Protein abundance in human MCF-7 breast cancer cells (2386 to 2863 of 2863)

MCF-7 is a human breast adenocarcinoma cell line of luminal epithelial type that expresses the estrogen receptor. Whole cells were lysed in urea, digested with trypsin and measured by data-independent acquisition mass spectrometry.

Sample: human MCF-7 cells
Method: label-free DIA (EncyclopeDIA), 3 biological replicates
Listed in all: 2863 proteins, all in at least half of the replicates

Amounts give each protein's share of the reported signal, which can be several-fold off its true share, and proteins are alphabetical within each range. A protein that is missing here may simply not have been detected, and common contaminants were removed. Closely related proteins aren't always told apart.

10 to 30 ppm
CCDC137 Coiled-coil domain-containing protein 137
CENPB Major centromere autoantigen B
CISD1 CDGSH iron-sulfur domain-containing protein 1
CKM Creatine kinase M-type
COG3 Conserved oligomeric Golgi complex subunit 3
COMMD3 COMM domain-containing protein 3
COPS6 COP9 signalosome complex subunit 6
CRTAP Cartilage-associated protein
CSNK1D Casein kinase I isoform delta
CTBP1 C-terminal-binding protein 1
CTCF Transcriptional repressor CTCF
DCAF8 DDB1- and CUL4-associated factor 8
DCK Deoxycytidine kinase
EHD1 EH domain-containing protein 1
EHD2 EH domain-containing protein 2
EIF2B1 Translation initiation factor eIF2B subunit alpha
EMC7 Endoplasmic reticulum membrane protein complex subunit 7
ERGIC1 Endoplasmic reticulum-Golgi intermediate compartment protein 1
FAH Fumarylacetoacetase
FKBP10 Peptidyl-prolyl cis-trans isomerase FKBP10
GPATCH4 G patch domain-containing protein 4
GPKOW G-patch domain and KOW motifs-containing protein
HMGN4 High mobility group nucleosome-binding domain-containing protein 4
KIF4A Chromosome-associated kinesin KIF4A
KIFC1 Kinesin-like protein KIFC1
KRI1 Protein KRI1 homolog
LCMT1 Leucine carboxyl methyltransferase 1
METTL13 eEF1A lysine and N-terminal methyltransferase
MINPP1 Multiple inositol polyphosphate phosphatase 1
NCKAP1 Nck-associated protein 1
NFS1 Cysteine desulfurase
NOP14 Nucleolar protein 14
OAS3 2'-5'-oligoadenylate synthase 3
OSGEP tRNA N6-adenosine threonylcarbamoyltransferase
OSTF1 Osteoclast-stimulating factor 1
PARP4 Protein mono-ADP-ribosyltransferase PARP4
PNKP Bifunctional polynucleotide phosphatase/kinase
PRIM2 DNA primase large subunit
RANBP3 Ran-binding protein 3
RGPD1 RANBP2-like and GRIP domain-containing protein 1
RIC8A Chaperone Ric-8A
RNF40 E3 ubiquitin-protein ligase BRE1B
SEPTIN10 Septin-10
SLC12A9 Solute carrier family 12 member 9
THOC1 THO complex subunit 1
TIPRL TIP41-like protein
TRIP6 Thyroid receptor-interacting protein 6
TYSND1 Peroxisomal leader peptide-processing protease
UBAP2 Ubiquitin-associated protein 2
USP9Y Ubiquitin carboxyl-terminal hydrolase 9Y
UTP14A U3 small nucleolar RNA-associated protein 14 homolog A
UTRN Utrophin
WDR11 WD repeat-containing protein 11
ZNF638 Zinc finger protein 638

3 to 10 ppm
AAR2 Protein AAR2 homolog
AASDHPPT L-aminoadipate-semialdehyde dehydrogenase-phosphopantetheinyl transferase
ABCG2 Broad substrate specificity ATP-binding cassette transporter ABCG2
ABHD14B Putative protein-lysine deacylase ABHD14B
ACACA Acetyl-CoA carboxylase 1
ACSL1 Long-chain-fatty-acid--CoA ligase 1
ADPRS ADP-ribosylhydrolase ARH3
AGAP3 Arf-GAP with GTPase, ANK repeat and PH domain-containing protein 3
AGFG1 Arf-GAP domain and FG repeat-containing protein 1
AGL Glycogen debranching enzyme
AGPS Alkyldihydroxyacetonephosphate synthase, peroxisomal
AGRN Agrin
AHCTF1 Protein ELYS
AK6 Adenylate kinase isoenzyme 6
AKAP12 A-kinase anchor protein 12
AKAP8L A-kinase anchor protein 8-like
ALDH1A2 Retinal dehydrogenase 2
ALG2 Alpha-1,3/1,6-mannosyltransferase ALG2
AMPD2 AMP deaminase 2
ANAPC4 Anaphase-promoting complex subunit 4
ANAPC7 Anaphase-promoting complex subunit 7
ANKRD17 Ankyrin repeat domain-containing protein 17
ANKZF1 tRNA endonuclease ANKZF1
ANXA9 Annexin A9
AP1S2 AP-1 complex subunit sigma-2
AP3M1 AP-3 complex subunit mu-1
APIP Methylthioribulose-1-phosphate dehydratase
APPL1 DCC-interacting protein 13-alpha
ARHGEF1 Rho guanine nucleotide exchange factor 1
ARHGEF2 Rho guanine nucleotide exchange factor 2
ARL2BP ADP-ribosylation factor-like protein 2-binding protein
ARMC6 Armadillo repeat-containing protein 6
ATG16L1 Autophagy-related protein 16-1
ATG7 Ubiquitin-like modifier-activating enzyme ATG7
ATRX Transcriptional regulator ATRX
BCAM Basal cell adhesion molecule
BCS1L Mitochondrial chaperone BCS1
C5orf22 UPF0489 protein C5orf22
CALD1 Caldesmon
CAMSAP3 Calmodulin-regulated spectrin-associated protein 3
CASP3 Caspase-3
CAVIN1 Caveolae-associated protein 1
CCDC6 Coiled-coil domain-containing protein 6
CD109 CD109 antigen
CDC123 Translation initiation factor eIF2 assembly protein
CDC42BPG Serine/threonine-protein kinase MRCK gamma
CDC42EP4 Cdc42 effector protein 4
CDKN2AIP CDKN2A-interacting protein
CEBPZ CCAAT/enhancer-binding protein zeta
CELSR2 Cadherin EGF LAG seven-pass G-type receptor 2
CERT1 Ceramide transfer protein
CETN2 Centrin-2
CGN Cingulin
CIB1 Calcium and integrin-binding protein 1
CIZ1 Cip1-interacting zinc finger protein
CKAP2 Cytoskeleton-associated protein 2
CLASP1 CLIP-associating protein 1
CLIP1 CAP-Gly domain-containing linker protein 1
CLN3 Battenin
CLPTM1L Lipid scramblase CLPTM1L
CNN3 Calponin-3
CNOT10 CCR4-NOT transcription complex subunit 10
COQ9 Ubiquinone biosynthesis protein COQ9, mitochondrial
CPVL Probable serine carboxypeptidase CPVL
CTSZ Cathepsin Z
DCAF13 DDB1- and CUL4-associated factor 13
DDA1 DET1- and DDB1-associated protein 1
DDX49 Probable ATP-dependent RNA helicase DDX49
DHX57 Putative ATP-dependent RNA helicase DHX57
DHX8 ATP-dependent RNA helicase DHX8
DIABLO Diablo IAP-binding mitochondrial protein
DIP2B Disco-interacting protein 2 homolog B
DNAJB12 DnaJ homolog subfamily B member 12
DNAJC1 DnaJ homolog subfamily C member 1
DNAJC13 DnaJ homolog subfamily C member 13
DOCK7 Dedicator of cytokinesis protein 7
DOHH Deoxyhypusine hydroxylase
DPYSL3 Dihydropyrimidinase-related protein 3
DST Dystonin
DUS2 tRNA-dihydrouridine(20) synthase [NAD(P)+]-like
ECI2 Enoyl-CoA delta isomerase 2
EEFSEC Selenocysteine-specific elongation factor
EGLN1 Egl nine homolog 1
EIF1AX Eukaryotic translation initiation factor 1A, X-chromosomal
ELOA Elongin-A
ELP2 Elongator complex protein 2
EMC3 ER membrane protein complex subunit 3
EPB41 Protein 4.1
EPB41L3 Band 4.1-like protein 3
EPS15 Epidermal growth factor receptor substrate 15
EXOSC7 Exosome complex component RRP42
FAM114A1 Protein NOXP20
FHL2 Four and a half LIM domains protein 2
FOLR1 Folate receptor alpha
FTO Alpha-ketoglutarate-dependent dioxygenase FTO
GBE1 1,4-alpha-glucan-branching enzyme
GCC2 GRIP and coiled-coil domain-containing protein 2
GCFC2 Intron Large complex component GCFC2
GDA Guanine deaminase
GEMIN4 Gem-associated protein 4
GEMIN6 Gem-associated protein 6
GNA11 Guanine nucleotide-binding protein subunit alpha-11
GOLIM4 Golgi integral membrane protein 4
GPX1 Glutathione peroxidase 1
GRIPAP1 GRIP1-associated protein 1
GTF2F1 General transcription factor IIF subunit 1
GTF3C2 General transcription factor 3C polypeptide 2
GTF3C4 General transcription factor 3C polypeptide 4
GTPBP1 GTP-binding protein 1
HACL1 2-hydroxyacyl-CoA lyase 1
HAX1 HCLS1-associated protein X-1
HDDC2 5'-deoxynucleotidase HDDC2
HDHD2 Haloacid dehalogenase-like hydrolase domain-containing protein 2
HEATR3 HEAT repeat-containing protein 3
HEXIM1 Protein HEXIM1
HMG20A High mobility group protein 20A
HSD17B8 (3R)-3-hydroxyacyl-CoA dehydrogenase
HTT Huntingtin
ICAM1 Intercellular adhesion molecule 1
IGBP1 Immunoglobulin-binding protein 1
IGF2BP2 Insulin-like growth factor 2 mRNA-binding protein 2
IL18 Interleukin-18
ILK Scaffold protein ILK
INTS13 Integrator complex subunit 13
IRGQ Immunity-related GTPase family Q protein
ISY1 Pre-mRNA-splicing factor ISY1 homolog
ITGA6 Integrin alpha-6
ITPR2 Inositol 1,4,5-trisphosphate-gated calcium channel ITPR2
KAT7 Histone acetyltransferase KAT7
KCTD12 BTB/POZ domain-containing protein KCTD12
KGD4 Alpha-ketoglutarate dehydrogenase component 4
KIAA2013 Uncharacterized protein KIAA2013
KIF1C Kinesin-like protein KIF1C
KIF22 Kinesin-like protein KIF22
KIF23 Kinesin-like protein KIF23
KIF2C Kinesin-like protein KIF2C
LAMA5 Laminin subunit alpha-5
LAMC1 Laminin subunit gamma-1
LDLR Low-density lipoprotein receptor
LIG1 DNA ligase 1
LYN Tyrosine-protein kinase Lyn
MAP2K4 Dual specificity mitogen-activated protein kinase kinase 4
MAPRE2 Microtubule-associated protein RP/EB family member 2
MARCHF5 E3 ubiquitin-protein ligase MARCHF5
MARK2 Serine/threonine-protein kinase MARK2
MBD3 Methyl-CpG-binding domain protein 3
MCAM Cell surface glycoprotein MUC18
MDN1 Midasin
MEMO1 Protein MEMO1
MEN1 Menin
MEPCE 7SK snRNA methylphosphate capping enzyme
MFF Mitochondrial fission factor
MFN1 Mitofusin-1
MFN2 Mitofusin-2
MON2 Protein MON2 homolog
MPHOSPH8 M-phase phosphoprotein 8
MRPS6 Small ribosomal subunit protein bS6m
MSH3 DNA mismatch repair protein Msh3
MTAP S-methyl-5'-thioadenosine phosphorylase
MYO18A Unconventional myosin-XVIIIa
MYO1D Unconventional myosin-Id
MYO1F Unconventional myosin-If
NAA10 N-alpha-acetyltransferase 10
NAA25 N-alpha-acetyltransferase 25, NatB auxiliary subunit
NACC1 Nucleus accumbens-associated protein 1
NADK2 NAD kinase 2, mitochondrial
NAE1 NEDD8-activating enzyme E1 regulatory subunit
NAGA Alpha-N-acetylgalactosaminidase
NARS2 Asparaginyl-tRNA synthetase
NBAS NBAS subunit of NRZ tethering complex
NBN Nibrin
NDUFAF3 NADH dehydrogenase [ubiquinone] 1 alpha subcomplex assembly factor 3
NEMF Ribosome quality control complex subunit NEMF
NOC3L Nucleolar complex protein 3 homolog
NOL10 Nucleolar protein 10
NOL7 U3 small nucleolar RNA-associated protein NOL7
NOM1 Nucleolar MIF4G domain-containing protein 1
NSD2 Histone-lysine N-methyltransferase NSD2
NUDCD3 NudC domain-containing protein 3
NUDT16L1 Tudor-interacting repair regulator protein
NUP50 Nuclear pore complex protein Nup50
NUP58 Nucleoporin p58/p45
NUP62 Nuclear pore glycoprotein p62
NVL Nuclear valosin-containing protein-like
OGFOD1 Prolyl 3-hydroxylase OGFOD1
OSBPL9 Oxysterol-binding protein-related protein 9
PACSIN2 Protein kinase C and casein kinase substrate in neurons protein 2
PAK1IP1 p21-activated protein kinase-interacting protein 1
PCID2 PCI domain-containing protein 2
PDCD4 Programmed cell death protein 4
PEX19 Peroxisomal biogenesis factor 19
PFKFB2 6-phosphofructo-2-kinase/fructose-2,6-bisphosphatase 2
PHF6 PHD finger protein 6
PIH1D1 PIH1 domain-containing protein 1
PKN1 Serine/threonine-protein kinase N1
PLCB3 1-phosphatidylinositol 4,5-bisphosphate phosphodiesterase beta-3
PLXNB2 Plexin-B2
PM20D2 Xaa-Arg dipeptidase
POLA1 DNA polymerase alpha catalytic subunit
POLR1B DNA-directed RNA polymerase I subunit RPA2
POLR1E DNA-directed RNA polymerase I subunit RPA49
POLR3C DNA-directed RNA polymerase III subunit RPC3
PPAN Suppressor of SWI4 1 homolog
PPIE Peptidyl-prolyl cis-trans isomerase E
PPP1R2 Protein phosphatase inhibitor 2
PPP1R8 Nuclear inhibitor of protein phosphatase 1
PREB Guanine nucleotide-exchange factor SEC12
PRKCA Protein kinase C alpha type
PRRC2A Protein PRRC2A
PRRC2B Protein PRRC2B
PSME3IP1 PSME3-interacting protein
PSMG2 Proteasome assembly chaperone 2
PTGR2 Prostaglandin reductase 2
PUM1 Pumilio homolog 1
QSOX2 Sulfhydryl oxidase 2
QTRT1 Queuine tRNA-ribosyltransferase catalytic subunit 1
RAB12 Ras-related protein Rab-12
RAB2B Ras-related protein Rab-2B
RAB8B Ras-related protein Rab-8B
RABGGTA Geranylgeranyl transferase type-2 subunit alpha
RBM17 Splicing factor 45
RBM19 Probable RNA-binding protein 19
RBM34 RNA-binding protein 34
RELCH RAB11-binding protein RELCH
REPIN1 DNA-binding protein REPIN1
RFC5 Replication factor C subunit 5
RHEB GTP-binding protein Rheb
RNF213 E3 ubiquitin-protein ligase RNF213
RNGTT mRNA-capping enzyme
RRAS2 Ras-related protein R-Ras2
RRP15 RRP15-like protein
RRP8 Ribosomal RNA-processing protein 8
SAMM50 Sorting and assembly machinery component 50 homolog
SBDS Ribosome maturation protein SBDS
SBNO1 Protein strawberry notch homolog 1
SCRN2 Secernin-2
SDF4 45 kDa calcium-binding protein
SDHAF2 Succinate dehydrogenase assembly factor 2, mitochondrial
SH3GLB1 Endophilin-B1
SLC30A1 Proton-coupled zinc antiporter SLC30A1
SLC30A7 Zinc transporter 7
SLC4A7 Sodium bicarbonate cotransporter 3
SMARCC1 SWI/SNF complex subunit SMARCC1
SMARCD2 SWI/SNF-related matrix-associated actin-dependent regulator of chromatin subfamily D member 2
SNAP23 Synaptosomal-associated protein 23
SNX9 Sorting nexin-9
SPART Spartin
SPATS2 Spermatogenesis-associated serine-rich protein 2
SPC24 Kinetochore protein Spc24
SRC Proto-oncogene tyrosine-protein kinase Src
SRP19 Signal recognition particle 19 kDa protein
SRSF5 Serine/arginine-rich splicing factor 5
STAT2 Signal transducer and activator of transcription 2
STEAP4 Metalloreductase STEAP4
STK24 Serine/threonine-protein kinase 24
SUGP2 SURP and G-patch domain-containing protein 2
SUMO2 Small ubiquitin-related modifier 2
SYTL5 Synaptotagmin-like protein 5
TAF15 TATA-binding protein-associated factor 2N
TAP1 Antigen peptide transporter 1
TARBP2 RISC-loading complex subunit TARBP2
TELO2 Telomere length regulation protein TEL2 homolog
TFIP11 Tuftelin-interacting protein 11
THOC5 THO complex subunit 5
THOC7 THO complex subunit 7
TIA1 Cytotoxic granule associated RNA binding protein TIA1
TIMM8B Mitochondrial import inner membrane translocase subunit Tim8 B
TMEM106B Transmembrane protein 106B
TMF1 TATA element modulatory factor
TNPO2 Transportin-2
TOE1 Target of EGR1 protein 1
TPP2 Tripeptidyl-peptidase 2
TRAF2 TNF receptor-associated factor 2
TRMT1L tRNA (guanine(27)-N(2))-dimethyltransferase
TRNT1 CCA tRNA nucleotidyltransferase 1, mitochondrial
TTC9C Tetratricopeptide repeat protein 9C
TTF2 Transcription termination factor 2
TUBB2B Tubulin beta-2B chain
TUBG1 Tubulin gamma-1 chain
TYMP Thymidine phosphorylase
TYMS Thymidylate synthase
UBA3 NEDD8-activating enzyme E1 catalytic subunit
UBE2S Ubiquitin-conjugating enzyme E2 S
UBE4B Ubiquitin conjugation factor E4 B
UTP20 Small subunit processome component 20 homolog
UTP3 Something about silencing protein 10
UTP4 U3 small nucleolar RNA-associated protein 4 homolog
UTP6 U3 small nucleolar RNA-associated protein 6 homolog
VAMP2 Vesicle-associated membrane protein 2
VPS26B Vacuolar protein sorting-associated protein 26B
VPS26C Vacuolar protein sorting-associated protein 26C
VPS33A Vacuolar protein sorting-associated protein 33A
WAPL Wings apart-like protein homolog
WASHC5 WASH complex subunit 5
WDR26 WD repeat-containing protein 26
WDR3 WD repeat-containing protein 3
WDR33 pre-mRNA 3' end processing protein WDR33
WDR44 WD repeat-containing protein 44
WDR74 WD repeat-containing protein 74
WDR75 WD repeat-containing protein 75
WDR82 WD repeat-containing protein 82
WRNIP1 ATPase WRNIP1
WTAP Pre-mRNA-splicing regulator WTAP
YME1L1 ATP-dependent zinc metalloprotease YME1L1
YTHDF2 YTH domain-containing family protein 2
YY1 Transcriptional repressor protein YY1
ZC3H13 Zinc finger CCCH domain-containing protein 13
ZMYM2 Zinc finger MYM-type protein 2
ZNF598 E3 ubiquitin-protein ligase ZNF598
ZNF787 Zinc finger protein 787
ZPR1 Zinc finger protein ZPR1
ZW10 Centromere/kinetochore protein zw10 homolog

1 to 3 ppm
ACACB Acetyl-CoA carboxylase 2
AKAP9 A-kinase anchor protein 9
ALG9 Alpha-1,2-mannosyltransferase ALG9
ANKLE2 Ankyrin repeat and LEM domain-containing protein 2
APP Amyloid-beta precursor protein
ARFIP2 Arfaptin-2
ATXN2 Ataxin-2
BIRC6 Dual E2 ubiquitin-conjugating enzyme/E3 ubiquitin-protein ligase BIRC6
BOD1L1 Biorientation of chromosomes in cell division protein 1-like 1
BTAF1 TATA-binding protein-associated factor 172
CASKIN2 Caskin-2
CDC16 Cell division cycle protein 16 homolog
CEP55 Centrosomal protein of 55 kDa
COG4 Conserved oligomeric Golgi complex subunit 4
CRLF3 Cytokine receptor-like factor 3
CSRP2 Cysteine and glycine-rich protein 2
CUL5 Cullin-5
DDX10 Probable ATP-dependent RNA helicase DDX10
DDX31 ATP-dependent DNA helicase DDX31
DDX52 Probable ATP-dependent RNA helicase DDX52
DNAAF10 Dynein axonemal assembly factor 10
ECHDC1 Ethylmalonyl-CoA decarboxylase
EFEMP1 EGF-containing fibulin-like extracellular matrix protein 1
EGFR Epidermal growth factor receptor
ENOSF1 Mitochondrial enolase superfamily member 1
EPHA7 Ephrin type-A receptor 7
ERCC6 DNA excision repair protein ERCC-6
FANCD2 Fanconi anemia group D2 protein
GIT1 ARF GTPase-activating protein GIT1
GLMN Glomulin
GNPAT Dihydroxyacetone phosphate acyltransferase
GTF2F2 General transcription factor IIF subunit 2
HAGH Hydroxyacylglutathione hydrolase, mitochondrial
HSD17B11 Estradiol 17-beta-dehydrogenase 11
IFI16 Gamma-interferon-inducible protein 16
IMPA2 Inositol monophosphatase 2
JAK1 Tyrosine-protein kinase JAK1
KANK2 KN motif and ankyrin repeat domain-containing protein 2
KDM3B Lysine-specific demethylase 3B
KIF11 Kinesin-like protein KIF11
L1CAM Neural cell adhesion molecule L1
LRRC1 Leucine-rich repeat-containing protein 1
LRRC41 Leucine-rich repeat-containing protein 41
LUZP1 Leucine zipper protein 1
LY6K Lymphocyte antigen 6K
MARK3 MAP/microtubule affinity-regulating kinase 3
MCU Calcium uniporter protein, mitochondrial
MTRR Methionine synthase reductase
MYPN Myopalladin
NCAPD3 Condensin-2 complex subunit D3
NFKB2 Nuclear factor NF-kappa-B p100 subunit
NNMT Nicotinamide N-methyltransferase
NOTCH2 Neurogenic locus notch homolog protein 2
NT5DC2 5'-nucleotidase domain-containing protein 2
NXN Nucleoredoxin
OPTN Optineurin
ORC3 Origin recognition complex subunit 3
OTULIN Ubiquitin thioesterase otulin
OXSM 3-oxoacyl-[acyl-carrier-protein] synthase, mitochondrial
PAGE1 P antigen family member 1
PALLD Palladin
PDHX Pyruvate dehydrogenase protein X component, mitochondrial
PDPR Pyruvate dehydrogenase phosphatase regulatory subunit, mitochondrial
POGLUT2 Protein O-glucosyltransferase 2
POLRMT DNA-directed RNA polymerase, mitochondrial
PROCR Endothelial protein C receptor
RAB3GAP2 Rab3 GTPase-activating protein non-catalytic subunit
RCN1 Reticulocalbin-1
REPS1 RalBP1-associated Eps domain-containing protein 1
REXO4 RNA exonuclease 4
RIMOC1 RAB7A-interacting MON1-CCZ1 complex subunit 1
RPRD1A Regulation of nuclear pre-mRNA domain-containing protein 1A
SH2D4A SH2 domain-containing protein 4A
SMARCD1 SWI/SNF-related matrix-associated actin-dependent regulator of chromatin subfamily D member 1
SPAG5 Sperm-associated antigen 5
TBC1D4 TBC1 domain family member 4
TNS3 Tensin-3
TTC4 Tetratricopeptide repeat protein 4
TTYH3 Protein tweety homolog 3
TUBGCP2 Gamma-tubulin complex component 2
TXNDC9 Thioredoxin domain-containing protein 9
WDHD1 WD repeat and HMG-box DNA-binding protein 1
WDR62 WD repeat-containing protein 62
WDR70 WD repeat-containing protein 70
WNK1 Serine/threonine-protein kinase WNK1
YAP1 Transcriptional coactivator YAP1
ZFYVE16 Zinc finger FYVE domain-containing protein 16

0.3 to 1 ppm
ABCC4 ATP-binding cassette sub-family C member 4
ATP11C Phospholipid-transporting ATPase IG
BUD23 18S rRNA (guanine-N(7))-methyltransferase
DMD Dystrophin
KIF21A Kinesin-like protein KIF21A
MID1 E3 ubiquitin-protein ligase Midline-1
NDC1 Nucleoporin NDC1
NEFL Neurofilament light polypeptide
NIBAN1 Protein Niban 1
PABPC4L Polyadenylate-binding protein 4-like
PAPOLA Poly(A) polymerase alpha
RBM45 RNA-binding protein 45
SCML2 Sex comb on midleg-like protein 2
SH3KBP1 SH3 domain-containing kinase-binding protein 1
SLC16A1 Monocarboxylate transporter 1
SPDL1 Protein Spindly
TP53 Cellular tumor antigen p53
TRIM4 E3 ubiquitin-protein ligase TRIM4
TTC38 Tetratricopeptide repeat protein 38
UBE3A Ubiquitin-protein ligase E3A
URB1 Nucleolar pre-ribosomal-associated protein 1

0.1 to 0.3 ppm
GSDME Gasdermin-E
P3H2 Prolyl 3-hydroxylase 2
PEG10 Retrotransposon-derived protein PEG10

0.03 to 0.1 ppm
SEPTIN6 Septin-6